**DG 29:1**

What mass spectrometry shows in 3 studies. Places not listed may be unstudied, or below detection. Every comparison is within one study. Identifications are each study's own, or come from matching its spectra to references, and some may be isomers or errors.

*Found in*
- Huh7 cells (Homo sapiens) — 1 study
- subcutaneous adipose tissue (Homo sapiens) — 1 study
- epididymal adipose tissue (Mus musculus) — 1 study